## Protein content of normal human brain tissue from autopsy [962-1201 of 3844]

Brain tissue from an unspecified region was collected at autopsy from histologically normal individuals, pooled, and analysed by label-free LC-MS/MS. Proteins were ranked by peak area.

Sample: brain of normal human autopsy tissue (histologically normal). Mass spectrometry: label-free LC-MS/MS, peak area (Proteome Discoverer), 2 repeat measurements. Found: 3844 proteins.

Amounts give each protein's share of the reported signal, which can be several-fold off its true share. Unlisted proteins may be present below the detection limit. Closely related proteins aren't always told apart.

Rank,Gene,Protein id,Protein,Abundance (ppm),Seen in
962,GABARAPL2,P60520,Gamma-aminobutyric acid receptor-associated protein-like 2,89,2/2
963,SFXN3,Q9BWM7,Sideroflexin-3,89,2/2
964,PGLS,O95336,6-phosphogluconolactonase,88,2/2
965,ANP32A,P39687,Acidic leucine-rich nuclear phosphoprotein 32 family member A,88,2/2
966,SURF4,O15260,Surfeit locus protein 4,88,2/2
967,TBCB,Q99426,Tubulin-folding cofactor B,88,2/2
968,ATP6V1F,Q16864,V-type proton ATPase subunit F,87,2/2
969,HPX,P02790,Hemopexin,87,2/2
970,CAMK1,Q14012,Calcium/calmodulin-dependent protein kinase type 1,86,2/2
971,GNB5,O14775,Guanine nucleotide-binding protein subunit beta-5,86,2/2
972,BSN,Q9UPA5,Protein bassoon,86,2/2
973,KHSRP,Q92945,Far upstream element-binding protein 2,86,2/2
974,SLC44A2,Q8IWA5,Choline transporter-like protein 2,86,1/2
975,CYRIA,Q9H0Q0,CYFIP-related Rac1 interactor A,86,2/2
976,PSMD8,P48556,26S proteasome non-ATPase regulatory subunit 8,86,2/2
977,ACADVL,P49748,"Very long-chain specific acyl-CoA dehydrogenase, mitochondrial",85,2/2
978,RPL23A,P62750,Large ribosomal subunit protein uL23,85,2/2
979,WARS1,P23381,"Tryptophan--tRNA ligase, cytoplasmic",85,2/2
980,NSFL1C,Q9UNZ2,NSFL1 cofactor p47,85,2/2
981,CPNE3,O75131,Copine-3,85,2/2
982,LETM1,O95202,Mitochondrial proton/calcium exchanger protein,85,2/2
983,MTAP,Q13126,S-methyl-5'-thioadenosine phosphorylase,84,2/2
984,RPS3A,P61247,Small ribosomal subunit protein eS1,84,2/2
985,CUTA,O60888,Protein CutA,84,1/2
986,COX7A2L,O14548,"Cytochrome c oxidase subunit 7A2-like, mitochondrial",84,2/2
987,NCEH1,Q6PIU2,Neutral cholesterol ester hydrolase 1,84,2/2
988,MAT1A,Q00266,S-adenosylmethionine synthase isoform type-1,84,2/2
989,RBMX,P38159,"RNA-binding motif protein, X chromosome",84,2/2
990,KRT4,P19013,"Keratin, type II cytoskeletal 4",84,2/2
991,KRT80,Q6KB66,"Keratin, type II cytoskeletal 80",84,2/2
992,PAFAH1B3,Q15102,Platelet-activating factor acetylhydrolase IB subunit alpha1,83,2/2
993,AGAP3,Q96P47,"Arf-GAP with GTPase, ANK repeat and PH domain-containing protein 3",83,2/2
994,AP3B2,Q13367,AP-3 complex subunit beta-2,83,2/2
995,SFPQ,P23246,"Splicing factor, proline- and glutamine-rich",83,2/2
996,FAM162A,Q96A26,Protein FAM162A,83,2/2
997,RPS20,P60866,Small ribosomal subunit protein uS10,83,2/2
998,DLG2,Q15700,Disks large homolog 2,82,2/2
999,RAD23B,P54727,UV excision repair protein RAD23 homolog B,82,2/2
1000,LRPPRC,P42704,"Leucine-rich PPR motif-containing protein, mitochondrial",82,2/2
1001,PSMC6,P62333,26S proteasome regulatory subunit 10B,82,2/2
1002,CTBP1,Q13363,C-terminal-binding protein 1,82,2/2
1003,ABRACL,Q9P1F3,Costars family protein ABRACL,82,2/2
1004,CTSB,P07858,Cathepsin B,81,2/2
1005,GPD1L,Q8N335,Glycerol-3-phosphate dehydrogenase 1-like protein,81,2/2
1006,IQSEC1,Q6DN90,IQ motif and SEC7 domain-containing protein 1,81,2/2
1007,AHSA1,O95433,Activator of 90 kDa heat shock protein ATPase homolog 1,81,2/2
1008,IPO5,O00410,Importin-5,81,2/2
1009,RPL10A,P62906,Large ribosomal subunit protein uL1,81,2/2
1010,MYO5B,Q9ULV0,Unconventional myosin-Vb,81,2/2
1011,STX12,Q86Y82,Syntaxin-12,81,2/2
1012,MYO5C,Q9NQX4,Unconventional myosin-Vc,81,2/2
1013,DUSP3,P51452,Dual specificity protein phosphatase 3,80,2/2
1014,ME3,Q16798,"NADP-dependent malic enzyme, mitochondrial",80,2/2
1015,HSD17B4,P51659,Peroxisomal multifunctional enzyme type 2,80,2/2
1016,SCAMP1,O15126,Secretory carrier-associated membrane protein 1,80,2/2
1017,PTPRB,P23467,Receptor-type tyrosine-protein phosphatase beta,80,1/2
1018,CNTNAP2,Q9UHC6,Contactin-associated protein-like 2,80,2/2
1019,DENR,O43583,Density-regulated protein,80,1/2
1020,ATP6V0D2,Q8N8Y2,V-type proton ATPase subunit d 2,80,2/2
1021,GGCT,O75223,Gamma-glutamylcyclotransferase,80,2/2
1022,CALB2,P22676,Calretinin,80,2/2
1023,APEH,P13798,Acylamino-acid-releasing enzyme,80,2/2
1024,CAB39L,Q9H9S4,Calcium-binding protein 39-like,80,2/2
1025,TLN1,Q9Y490,Talin-1,79,2/2
1026,CPNE2,Q96FN4,Copine-2,79,2/2
1027,VAT1L,Q9HCJ6,Synaptic vesicle membrane protein VAT-1 homolog-like,79,2/2
1028,RPS11,P62280,Small ribosomal subunit protein uS17,79,2/2
1029,RAP2A,P10114,Ras-related protein Rap-2a,79,2/2
1030,ALDH1L2,Q3SY69,Mitochondrial 10-formyltetrahydrofolate dehydrogenase,79,2/2
1031,DIRAS2,Q96HU8,GTP-binding protein Di-Ras2,79,2/2
1032,TTYH1,Q9H313,Protein tweety homolog 1,79,2/2
1033,TXNDC17,Q9BRA2,Thioredoxin domain-containing protein 17,79,2/2
1034,RGS7,P49802,Regulator of G-protein signaling 7,78,2/2
1035,ABI2,Q9NYB9,Abl interactor 2,78,2/2
1036,LIN7A,O14910,Protein lin-7 homolog A,78,2/2
1037,ANKRD26,Q9UPS8,Ankyrin repeat domain-containing protein 26,78,1/2
1038,NDUFA6,P56556,NADH dehydrogenase [ubiquinone] 1 alpha subcomplex subunit 6,78,2/2
1039,UBXN6,Q9BZV1,UBX domain-containing protein 6,78,2/2
1040,SEPTIN10,Q9P0V9,Septin-10,78,2/2
1041,ATP6V0A2,Q9Y487,V-type proton ATPase 116 kDa subunit a 2,78,2/2
1042,CAPNS1,P04632,Calpain small subunit 1,78,2/2
1043,SOD2,P04179,"Superoxide dismutase [Mn], mitochondrial",78,2/2
1044,MTHFD1,P11586,"C-1-tetrahydrofolate synthase, cytoplasmic",78,2/2
1045,TMEM109,Q9BVC6,Voltage-gated monoatomic cation channel TMEM109,77,2/2
1046,ARPC3,O15145,Actin-related protein 2/3 complex subunit 3,77,2/2
1047,NDUFB7,P17568,NADH dehydrogenase [ubiquinone] 1 beta subcomplex subunit 7,76,2/2
1048,DCLK2,Q8N568,Serine/threonine-protein kinase DCLK2,76,2/2
1049,MT-ND5,P03915,NADH-ubiquinone oxidoreductase chain 5,76,2/2
1050,DCTN3,O75935,Dynactin subunit 3,76,2/2
1051,PTPN11,Q06124,Tyrosine-protein phosphatase non-receptor type 11,76,2/2
1052,PRXL2A,Q9BRX8,Peroxiredoxin-like 2A,76,2/2
1053,NDUFA7,O95182,NADH dehydrogenase [ubiquinone] 1 alpha subcomplex subunit 7,75,2/2
1054,NACA,E9PAV3,"Nascent polypeptide-associated complex subunit alpha, muscle-specific form",75,2/2
1055,AHNAK,Q09666,Neuroblast differentiation-associated protein AHNAK,75,2/2
1056,RPL14,P50914,Large ribosomal subunit protein eL14,75,2/2
1057,PPIF,P30405,"Peptidyl-prolyl cis-trans isomerase F, mitochondrial",75,2/2
1058,FIS1,Q9Y3D6,Mitochondrial fission 1 protein,74,2/2
1059,GPS1,Q13098,COP9 signalosome complex subunit 1,74,2/2
1060,PFDN2,Q9UHV9,Prefoldin subunit 2,74,2/2
1061,CRYL1,Q9Y2S2,Lambda-crystallin homolog,74,2/2
1062,PDCD6,O75340,Programmed cell death protein 6,74,2/2
1063,PLXNA4,Q9HCM2,Plexin-A4,74,2/2
1064,GLTP,Q9NZD2,Glycolipid transfer protein,74,2/2
1065,CRKL,P46109,Crk-like protein,74,2/2
1066,CPNE5,Q9HCH3,Copine-5,74,2/2
1067,NEBL,O76041,Nebulette,74,2/2
1068,MAP4,P27816,Microtubule-associated protein 4,74,2/2
1069,COPS6,Q7L5N1,COP9 signalosome complex subunit 6,74,2/2
1070,HPCA,P84074,Neuron-specific calcium-binding protein hippocalcin,74,2/2
1071,GSS,P48637,Glutathione synthetase,74,2/2
1072,ADAM23,O75077,Disintegrin and metalloproteinase domain-containing protein 23,73,2/2
1073,SET,Q01105,Protein SET,73,2/2
1074,SGIP1,Q9BQI5,SH3-containing GRB2-like protein 3-interacting protein 1,73,2/2
1075,ATP1B3,P54709,Sodium/potassium-transporting ATPase subunit beta-3,73,2/2
1076,PSMB3,P49720,Proteasome subunit beta type-3,73,2/2
1077,CD44,P16070,CD44 antigen,73,2/2
1078,RBMXL2,O75526,"RNA-binding motif protein, X-linked-like-2",73,2/2
1079,MYH11,P35749,Myosin-11,73,2/2
1080,GYG1,P46976,Glycogenin-1,73,2/2
1081,RPLP1,P05386,Large ribosomal subunit protein P1,72,2/2
1082,EPHX1,P07099,Epoxide hydrolase 1,72,2/2
1083,SYNGAP1,Q96PV0,Ras/Rap GTPase-activating protein SynGAP,72,2/2
1084,PSMD2,Q13200,26S proteasome non-ATPase regulatory subunit 2,72,2/2
1085,MACF1,Q9UPN3,"Microtubule-actin cross-linking factor 1, isoforms 1/2/3/4/5",72,2/2
1086,GPX1,P07203,Glutathione peroxidase 1,72,2/2
1087,EPN1,Q9Y6I3,Epsin-1,72,2/2
1088,CACNA2D1,P54289,Voltage-dependent calcium channel subunit alpha-2/delta-1,72,2/2
1089,NDUFB9,Q9Y6M9,NADH dehydrogenase [ubiquinone] 1 beta subcomplex subunit 9,71,2/2
1090,COMT,P21964,Catechol O-methyltransferase,71,2/2
1091,RBMXL1,Q96E39,"RNA binding motif protein, X-linked-like-1",71,2/2
1092,BCKDHB,P21953,"2-oxoisovalerate dehydrogenase subunit beta, mitochondrial",71,2/2
1093,HNRNPH3,P31942,Heterogeneous nuclear ribonucleoprotein H3,71,2/2
1094,ACTR3B,Q9P1U1,Actin-related protein 3B,71,2/2
1095,CPNE9,Q8IYJ1,Copine-9,71,2/2
1096,PPIL3,Q9H2H8,Peptidyl-prolyl cis-trans isomerase-like 3,71,2/2
1097,FKBP4,Q02790,Peptidyl-prolyl cis-trans isomerase FKBP4,71,2/2
1098,LAMP2,P13473,Lysosome-associated membrane glycoprotein 2,70,2/2
1099,CZIB,Q9NWV4,CXXC motif containing zinc binding protein,70,2/2
1100,NAGK,Q9UJ70,N-acetyl-D-glucosamine kinase,70,2/2
1101,MICOS13,Q5XKP0,MICOS complex subunit MIC13,70,2/2
1102,ACAA1,P09110,"3-ketoacyl-CoA thiolase, peroxisomal",70,2/2
1103,WASF1,Q92558,Actin-binding protein WASF1,70,2/2
1104,CMPK1,P30085,UMP-CMP kinase,70,2/2
1105,CD200,P41217,OX-2 membrane glycoprotein,70,2/2
1106,ISOC2,Q96AB3,Isochorismatase domain-containing protein 2,70,2/2
1107,ACOT9,Q9Y305,"Acyl-coenzyme A thioesterase 9, mitochondrial",70,2/2
1108,RANBP1,P43487,Ran-specific GTPase-activating protein,70,2/2
1109,RPL13,P26373,Large ribosomal subunit protein eL13,70,2/2
1110,DDX3X,O00571,ATP-dependent RNA helicase DDX3X,70,2/2
1111,HNRNPF,P52597,Heterogeneous nuclear ribonucleoprotein F,69,2/2
1112,XRCC5,P13010,X-ray repair cross-complementing protein 5,69,2/2
1113,ABCF2,Q9UG63,ATP-binding cassette sub-family F member 2,69,1/2
1114,CASKIN2,Q8WXE0,Caskin-2,69,2/2
1115,FAHD2A,Q96GK7,"Oxaloacetate tautomerase FAHD2A, mitochondrial",69,2/2
1116,NCALD,P61601,Neurocalcin-delta,69,2/2
1117,CNN3,Q15417,Calponin-3,68,2/2
1118,CDK5,Q00535,Cyclin-dependent kinase 5,68,2/2
1119,ATP6AP2,O75787,Renin receptor,68,2/2
1120,NANS,Q9NR45,N-acetylneuraminate-9-phosphate synthase,68,2/2
1121,ADAP1,O75689,Arf-GAP with dual PH domain-containing protein 1,68,2/2
1122,HSD17B12,Q53GQ0,Very-long-chain 3-oxoacyl-CoA reductase,68,2/2
1123,WDR47,O94967,WD repeat-containing protein 47,68,2/2
1124,OSTF1,Q92882,Osteoclast-stimulating factor 1,68,2/2
1125,HPCAL1,P37235,Hippocalcin-like protein 1,67,2/2
1126,HNRNPM,P52272,Heterogeneous nuclear ribonucleoprotein M,67,2/2
1127,DDX1,Q92499,ATP-dependent RNA helicase DDX1,67,2/2
1128,CPNE4,Q96A23,Copine-4,67,2/2
1129,RPL6,Q02878,Large ribosomal subunit protein eL6,67,2/2
1130,CA4,P22748,Carbonic anhydrase 4,67,2/2
1131,GMFB,P60983,Glia maturation factor beta,67,2/2
1132,ERLIN1,O75477,Erlin-1,67,2/2
1133,HNRNPL,P14866,Heterogeneous nuclear ribonucleoprotein L,67,2/2
1134,RPS4X,P62701,"Small ribosomal subunit protein eS4, X isoform",67,2/2
1135,CAPN1,P07384,Calpain-1 catalytic subunit,67,2/2
1136,BDH2,Q9BUT1,Dehydrogenase/reductase SDR family member 6,67,2/2
1137,HYOU1,Q9Y4L1,Hypoxia up-regulated protein 1,66,2/2
1138,DYNC1I1,O14576,Cytoplasmic dynein 1 intermediate chain 1,66,2/2
1139,NPM1,P06748,Nucleophosmin,66,2/2
1140,VAMP1,P23763,Vesicle-associated membrane protein 1,66,2/2
1141,LASP1,Q14847,LIM and SH3 domain protein 1,66,2/2
1142,CALB1,P05937,Calbindin,66,1/2
1143,AP3D1,O14617,AP-3 complex subunit delta-1,65,2/2
1144,CRAT,P43155,Carnitine O-acetyltransferase,65,2/2
1145,LANCL2,Q9NS86,LanC-like protein 2,65,2/2
1146,RPL19,P84098,Large ribosomal subunit protein eL19,65,2/2
1147,RAD23A,P54725,UV excision repair protein RAD23 homolog A,65,2/2
1148,PFDN4,Q9NQP4,Prefoldin subunit 4,65,2/2
1149,MYBBP1A,Q9BQG0,Myb-binding protein 1A,65,2/2
1150,PDE2A,O00408,"cGMP-dependent 3',5'-cyclic phosphodiesterase",65,2/2
1151,RPS6,P62753,Small ribosomal subunit protein eS6,65,2/2
1152,RPL27,P61353,Large ribosomal subunit protein eL27,65,2/2
1153,DMTN,Q08495,Dematin,64,2/2
1154,SYNPR,Q8TBG9,Synaptoporin,64,1/2
1155,AUH,Q13825,"Methylglutaconyl-CoA hydratase, mitochondrial",64,2/2
1156,PLXNA1,Q9UIW2,Plexin-A1,64,2/2
1157,SEPTIN9,Q9UHD8,Septin-9,64,2/2
1158,YARS1,P54577,"Tyrosine--tRNA ligase, cytoplasmic",64,2/2
1159,DBNL,Q9UJU6,Drebrin-like protein,64,2/2
1160,CST3,P01034,Cystatin-C,64,2/2
1161,SYNCRIP,O60506,Heterogeneous nuclear ribonucleoprotein Q,64,2/2
1162,PSMB6,P28072,Proteasome subunit beta type-6,64,2/2
1163,STAM2,O75886,Signal transducing adapter molecule 2,64,2/2
1164,SVIP,Q8NHG7,Small VCP/p97-interacting protein,63,2/2
1165,HSD17B10,Q99714,3-hydroxyacyl-CoA dehydrogenase type-2,63,2/2
1166,LRRC59,Q96AG4,Leucine-rich repeat-containing protein 59,63,2/2
1167,ELAVL4,P26378,ELAV-like protein 4,63,2/2
1168,ATP6V0A4,Q9HBG4,V-type proton ATPase 116 kDa subunit a 4,63,1/2
1169,MVP,Q14764,Major vault protein,63,2/2
1170,CNTN2,Q02246,Contactin-2,62,2/2
1171,PSPC1,Q8WXF1,Paraspeckle component 1,62,2/2
1172,CLIC4,Q9Y696,Chloride intracellular channel protein 4,62,2/2
1173,GCSH,P23434,"Glycine cleavage system H protein, mitochondrial",62,1/2
1174,TIMM8A,O60220,Mitochondrial import inner membrane translocase subunit Tim8 A,62,2/2
1175,MAOA,P21397,Amine oxidase [flavin-containing] A,62,2/2
1176,KYAT3,Q6YP21,Kynurenine--oxoglutarate transaminase 3,62,2/2
1177,ELAVL3,Q14576,ELAV-like protein 3,62,2/2
1178,BLVRA,P53004,Biliverdin reductase A,62,2/2
1179,IQSEC2,Q5JU85,IQ motif and SEC7 domain-containing protein 2,62,2/2
1180,PRPSAP2,O60256,Phosphoribosyl pyrophosphate synthase-associated protein 2,62,2/2
1181,DCXR,Q7Z4W1,L-xylulose reductase,61,2/2
1182,ILF3,Q12906,Interleukin enhancer-binding factor 3,61,2/2
1183,TMEM65,Q6PI78,Transmembrane protein 65,61,2/2
1184,MACROD1,Q9BQ69,ADP-ribose glycohydrolase MACROD1,61,2/2
1185,DDX17,Q92841,Probable ATP-dependent RNA helicase DDX17,61,2/2
1186,SLC8A2,Q9UPR5,Sodium/calcium exchanger 2,61,2/2
1187,ASPH,Q12797,Aspartyl/asparaginyl beta-hydroxylase,61,2/2
1188,CARHSP1,Q9Y2V2,Calcium-regulated heat-stable protein 1,61,2/2
1189,MRAS,O14807,Ras-related protein M-Ras,61,2/2
1190,PFDN1,O60925,Prefoldin subunit 1,61,2/2
1191,EHD2,Q9NZN4,EH domain-containing protein 2,60,2/2
1192,ACO1,P21399,Cytoplasmic aconitate hydratase,60,2/2
1193,CSNK2B,P67870,Casein kinase II subunit beta,60,2/2
1194,KCTD16,Q68DU8,BTB/POZ domain-containing protein KCTD16,60,2/2
1195,SMS,P52788,Spermine synthase,59,2/2
1196,PSMD3,O43242,26S proteasome non-ATPase regulatory subunit 3,59,2/2
1197,CHMP5,Q9NZZ3,Charged multivesicular body protein 5,59,1/2
1198,KGD4,P82909,Alpha-ketoglutarate dehydrogenase component 4,59,2/2
1199,PMPCB,O75439,Mitochondrial-processing peptidase subunit beta,59,2/2
1200,UBE2O,Q9C0C9,(E3-independent) E2 ubiquitin-conjugating enzyme,59,2/2
1201,MAPK9,P45984,Mitogen-activated protein kinase 9,58,2/2